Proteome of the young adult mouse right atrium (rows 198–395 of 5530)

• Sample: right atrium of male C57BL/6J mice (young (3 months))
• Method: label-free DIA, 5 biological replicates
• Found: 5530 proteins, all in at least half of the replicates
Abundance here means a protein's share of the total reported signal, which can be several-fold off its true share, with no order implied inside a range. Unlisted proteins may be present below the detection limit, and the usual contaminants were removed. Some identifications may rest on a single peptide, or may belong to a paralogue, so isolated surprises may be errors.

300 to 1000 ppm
• Acss1, Acetyl-coenzyme A synthetase 2-like, mitochondrial [Q99NB1]
• Actn4, Alpha-actinin-4 [P57780]
• Aifm1, Apoptosis-inducing factor 1, mitochondrial [Q9Z0X1]
• Anxa5, Annexin A5 [P48036]
• Apool, MICOS complex subunit Mic27 [Q78IK4]
• Aqp1, Aquaporin-1 [Q02013]
• Arf3/Arf1, ADP-ribosylation factor 3 [P61205]
• Arf5, ADP-ribosylation factor 5 [P84084]
• Arpc4, Actin-related protein 2/3 complex subunit 4 [P59999]
• Aspn, Asporin [Q99MQ4]
• Atp1b1, Sodium/potassium-transporting ATPase subunit beta-1 [P14094]
• Atp5pf, ATP synthase peripheral stalk subunit F6, mitochondrial [P97450]
• Bcat2, Branched-chain-amino-acid aminotransferase, mitochondrial [O35855]
• Bdh1, D-beta-hydroxybutyrate dehydrogenase, mitochondrial [Q80XN0]
• Bgn, Biglycan [P28653]
• Bmp10, Bone morphogenetic protein 10 [Q9R229]
• Bsg, Basigin [P18572]
• Ca2, Carbonic anhydrase 2 [P00920]
• Capza2, F-actin-capping protein subunit alpha-2 [P47754]
• Capzb, F-actin-capping protein subunit beta [P47757]
• Ces1d, Carboxylesterase 1D [Q8VCT4]
• Cfl2, Cofilin-2 [P45591]
• Ckb, Creatine kinase B-type [Q04447]
• Cltc, Clathrin heavy chain 1 [Q68FD5]
• Clybl, Citramalyl-CoA lyase, mitochondrial [Q8R4N0]
• Cnn1, Calponin-1 [Q08091]
• Col4a2, Collagen alpha-2(IV) chain [P08122]
• Col5a1, Collagen alpha-1(V) chain [O88207]
• Col6a2, Collagen alpha-2(VI) chain [Q02788]
• Coq8a, Atypical kinase COQ8A, mitochondrial [Q60936]
• Cox7a2, Cytochrome c oxidase subunit 7A2, mitochondrial [P48771]
• Cpt2, Carnitine O-palmitoyltransferase 2, mitochondrial [P52825]
• Csrp3, Cysteine and glycine-rich protein 3 [P50462]
• Cyc1, Cytochrome c1, heme protein, mitochondrial [Q9D0M3]
• Dcn, Decorin [P28654]
• Dhrs4, Dehydrogenase/reductase SDR family member 4 [Q99LB2]
• Dnm1l, Dynamin-1-like protein [Q8K1M6]
• Dpysl2, Dihydropyrimidinase-related protein 2 [O08553]
• Dstn, Destrin [Q9R0P5]
• Ech1, Delta(3,5)-Delta(2,4)-dienoyl-CoA isomerase, mitochondrial [O35459]
• Eci2, Enoyl-CoA delta isomerase 2 [Q9WUR2]
• Eef1g, Elongation factor 1-gamma [Q9D8N0]
• Eef2, Elongation factor 2 [P58252]
• Ehd2, EH domain-containing protein 2 [Q8BH64]
• Ehd4, EH domain-containing protein 4 [Q9EQP2]
• Ephx2, Bifunctional epoxide hydrolase 2 [P34914]
• Esd, S-formylglutathione hydrolase [Q9R0P3]
• Fabp4, Fatty acid-binding protein, adipocyte [P04117]
• Fam162a, Protein FAM162A [Q9D6U8]
• Fbn1, Fibrillin-1 [Q61554]
• Fga, Fibrinogen alpha chain [E9PV24]
• Fgb, Fibrinogen beta chain [Q8K0E8]
• Fkbp3, Peptidyl-prolyl cis-trans isomerase FKBP3 [Q62446]
• Flna, Filamin-A [Q8BTM8]
• Flnc, Filamin-C [Q8VHX6]
• Gdi2, Rab GDP dissociation inhibitor beta [Q61598]
• Glud1, Glutamate dehydrogenase 1, mitochondrial [P26443]
• Gna13, Guanine nucleotide-binding protein subunit alpha-13 [P27601]
• Gpx3, Glutathione peroxidase 3 [P46412]
• Gpx4, Phospholipid hydroperoxide glutathione peroxidase GPX4 [O70325]
• Grhpr, Glyoxylate reductase/hydroxypyruvate reductase [Q91Z53]
• Gsn, Gelsolin [P13020]
• Gstk1, Glutathione S-transferase kappa 1 [Q9DCM2]
• Gsto1, Glutathione S-transferase omega-1 [O09131]
• Gyg1, Glycogenin-1 [Q9R062]
• H1-0, Histone H1.0 [P10922]
• Hibch, 3-hydroxyisobutyryl-CoA hydrolase, mitochondrial [Q8QZS1]
• Hk1, Hexokinase-1 [P17710]
• Hnrnpa3, Heterogeneous nuclear ribonucleoprotein A3 [Q8BG05]
• Hnrnpk, Heterogeneous nuclear ribonucleoprotein K [P61979]
• Hpx, Hemopexin [Q91X72]
• Hsd17b8, (3R)-3-hydroxyacyl-CoA dehydrogenase [P50171]
• Hsp90aa1, Heat shock protein HSP 90-alpha [P07901]
• Hspe1, 10 kDa heat shock protein, mitochondrial [Q64433]
• Itgb1, Integrin beta-1 [P09055]
• Lama2, Laminin subunit alpha-2 [Q60675]
• Lamb2, Laminin subunit beta-2 [Q61292]
• Maob, Amine oxidase [flavin-containing] B [Q8BW75]
• Mccc1, Methylcrotonoyl-CoA carboxylase subunit alpha, mitochondrial [Q99MR8]
• Mccc2, Methylcrotonoyl-CoA carboxylase beta chain, mitochondrial [Q3ULD5]
• Mpc2, Mitochondrial pyruvate carrier 2 [Q9D023]
• Mt-Cyb, Cytochrome b [P00158]
• Mtfp1, Mitochondrial fission process protein 1 [Q9CRB8]
• Mtnd1, NADH-ubiquinone oxidoreductase chain 1 [P03888]
• Mybphl, Myosin-binding protein H-like [Q5FW53]
• Naca, Nascent polypeptide-associated complex subunit alpha, muscle-specific form [P70670]
• Ndufa11, NADH dehydrogenase [ubiquinone] 1 alpha subcomplex subunit 11 [Q9D8B4]
• Ndufa6, NADH dehydrogenase [ubiquinone] 1 alpha subcomplex subunit 6 [Q9CQZ5]
• Ndufb9, NADH dehydrogenase [ubiquinone] 1 beta subcomplex subunit 9 [Q9CQJ8]
• Ndufs4, NADH dehydrogenase [ubiquinone] iron-sulfur protein 4, mitochondrial [Q9CXZ1]
• Ndufs5, NADH dehydrogenase [ubiquinone] iron-sulfur protein 5 [Q99LY9]
• Nebl, Nebulette [Q0II04]
• Oat, Ornithine aminotransferase, mitochondrial [P29758]
• Pcbp1, Poly(rC)-binding protein 1 [P60335]
• Pcca, Propionyl-CoA carboxylase alpha chain, mitochondrial [Q91ZA3]
• Pccb, Propionyl-CoA carboxylase beta chain, mitochondrial [Q99MN9]
• Pdia3, Protein disulfide-isomerase A3 [P27773]
• Phb1, Prohibitin 1 [P67778]
• Phb2, Prohibitin-2 [O35129]
• Plin4, Perilipin-4 [O88492]
• Pln, Phospholamban [P61014]
• Ppib, Peptidyl-prolyl cis-trans isomerase B [P24369]
• Prdx1, Peroxiredoxin-1 [P35700]
• Prdx5, Peroxiredoxin-5, mitochondrial [P99029]
• Prdx6, Peroxiredoxin-6 [O08709]
• Prelp, Prolargin [Q9JK53]
• Pzp, Pregnancy zone protein [Q61838]
• Qdpr, Dihydropteridine reductase [Q8BVI4]
• Rac1, Ras-related C3 botulinum toxin substrate 1 [P63001]
• Rack1, Small ribosomal subunit protein RACK1 [P68040]
• Ran, GTP-binding nuclear protein Ran [P62827]
• Rpl11, Large ribosomal subunit protein uL5 [Q9CXW4]
• Rpl12, Large ribosomal subunit protein uL11 [P35979]
• Rpl13, Large ribosomal subunit protein eL13 [P47963]
• Rpl14, Large ribosomal subunit protein eL14 [Q9CR57]
• Rpl18, Large ribosomal subunit protein eL18 [P35980]
• Rpl22, Large ribosomal subunit protein eL22 [P67984]
• Rpl24, Large ribosomal subunit protein eL24 [Q8BP67]
• Rpl26, Large ribosomal subunit protein uL24 [P61255]
• Rpl36, Large ribosomal subunit protein eL36 [P47964]
• Rpl4, Large ribosomal subunit protein uL4 [Q9D8E6]
• Rpl6, Large ribosomal subunit protein eL6 [P47911]
• Rpl7, Large ribosomal subunit protein uL30 [P14148]
• Rplp0, Large ribosomal subunit protein uL10 [P14869]
• Rps16, Small ribosomal subunit protein uS9 [P14131]
• Rps18, Small ribosomal subunit protein uS13 [P62270]
• Rps19, Small ribosomal subunit protein eS19 [Q9CZX8]
• Rps3, Small ribosomal subunit protein uS3 [P62908]
• Rps4x, Small ribosomal subunit protein eS4 [P62702]
• Rps6, Small ribosomal subunit protein eS6 [P62754]
• Rps9, Small ribosomal subunit protein uS4 [Q6ZWN5]
• Ryr2, Ryanodine receptor 2 [E9Q401]
• Scp2, Sterol carrier protein 2 [P32020]
• Sdr39u1, Epimerase family protein SDR39U1 [Q5M8N4]
• Serpina1d, Alpha-1-antitrypsin 1-4 [Q00897]
• Serpinc1, Antithrombin-III [P32261]
• Sod2, Superoxide dismutase [Mn], mitochondrial [P09671]
• Sorbs2, Sorbin and SH3 domain-containing protein 2 [Q3UTJ2]
• Sptan1, Spectrin alpha chain, non-erythrocytic 1 [P16546]
• Sptbn1, Spectrin beta chain, non-erythrocytic 1 [Q62261]
• Srsf3, Serine/arginine-rich splicing factor 3 [P84104]
• Suclg2, Succinate--CoA ligase [GDP-forming] subunit beta, mitochondrial [Q9Z2I8]
• Tagln, Transgelin [P37804]
• Tagln2, Transgelin-2 [Q9WVA4]
• Tgm2, Protein-glutamine gamma-glutamyltransferase 2 [P21981]
• Trim72, Tripartite motif-containing protein 72 [Q1XH17]
• Tubb4b, Tubulin beta-4B chain [P68372]
• Ugp2, UTP--glucose-1-phosphate uridylyltransferase [Q91ZJ5]
• Uqcrc1, Cytochrome b-c1 complex subunit 1, mitochondrial [Q9CZ13]
• Uqcrfs1, Cytochrome b-c1 complex subunit Rieske, mitochondrial [Q9CR68]
• Vcp, Transitional endoplasmic reticulum ATPase [Q01853]
• Vps26a, Vacuolar protein sorting-associated protein 26A [P40336]
• Wdr1, WD repeat-containing protein 1 [O88342]
• Ywhag, 14-3-3 protein gamma [P61982]

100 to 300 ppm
• Acadsb, Short/branched chain specific acyl-CoA dehydrogenase, mitochondrial [Q9DBL1]
• Adipoq, Adiponectin [Q60994]
• Ahcy, Adenosylhomocysteinase [P50247]
• Aldh1b1, Aldehyde dehydrogenase X, mitochondrial [Q9CZS1]
• Bckdha, 2-oxoisovalerate dehydrogenase subunit alpha, mitochondrial [P50136]
• C3, Complement C3 [P01027]
• Ca3, Carbonic anhydrase 3 [P16015]
• Chchd2, Coiled-coil-helix-coiled-coil-helix domain-containing protein 2 [Q9D1L0]
• Dbt, Lipoamide acyltransferase component of branched-chain alpha-keto acid dehydrogenase complex, mitochondrial [P53395]
• Dsp, Desmoplakin [E9Q557]
• Eif4a2, Eukaryotic initiation factor 4A-II [P10630]
• Gatd3, Glutamine amidotransferase-like class 1 domain-containing protein 3, mitochondrial [Q9D172]
• Gstm5, Glutathione S-transferase Mu 5 [P48774]
• H2az1/H2az2, Histone H2A.Z [P0C0S6]
• Hnrnpa1, Heterogeneous nuclear ribonucleoprotein A1 [P49312]
• Hsdl2, Hydroxysteroid dehydrogenase-like protein 2 [Q2TPA8]
• Hspa4, Heat shock 70 kDa protein 4 [Q61316]
• Iars2, Isoleucine--tRNA ligase, mitochondrial [Q8BIJ6]
• Ighg2b, Immunoglobulin heavy constant gamma 2B [P01867]
• Jup, Junction plakoglobin [Q02257]
• Kyat3, Kynurenine--oxoglutarate transaminase 3 [Q71RI9]
• Lonp1, Lon protease homolog, mitochondrial [Q8CGK3]
• Mgst3, Glutathione S-transferase 3, mitochondrial [Q9CPU4]
• Ndufa3, NADH dehydrogenase [ubiquinone] 1 alpha subcomplex subunit 3 [Q9CQ91]
• Ndufa5, NADH dehydrogenase [ubiquinone] 1 alpha subcomplex subunit 5 [Q9CPP6]
• Ogn, Mimecan [Q62000]
• Pam, Peptidyl-glycine alpha-amidating monooxygenase [P97467]
• Pdk1, [Pyruvate dehydrogenase (acetyl-transferring)] kinase isozyme 1, mitochondrial [Q8BFP9]
• Pgam1, Phosphoglycerate mutase 1 [Q9DBJ1]
• Pgm5, Phosphoglucomutase-like protein 5 [Q8BZF8]
• Ppp1ca, Serine/threonine-protein phosphatase PP1-alpha catalytic subunit [P62137]
• Prph, Peripherin [P15331]
• Rab11b, Ras-related protein Rab-11B [P46638]
• Rab5c, Ras-related protein Rab-5C [P35278]
• Rpl10l/Rpl10, Large ribosomal subunit protein uL16-like [P86048]
• Rpl23, Large ribosomal subunit protein uL14 [P62830]
• Rpl30, Large ribosomal subunit protein eL30 [P62889]
• Rpl35, Large ribosomal subunit protein uL29 [Q6ZWV7]
• Rps28, Small ribosomal subunit protein eS28 [P62858]
• Sccpdh, Saccharopine dehydrogenase-like oxidoreductase [Q8R127]
• Ssbp1, Single-stranded DNA-binding protein, mitochondrial [Q9CYR0]
• Tln1, Talin-1 [P26039]
• Tuba4a, Tubulin alpha-4A chain [P68368]
• Ywhah, 14-3-3 protein eta [P68510]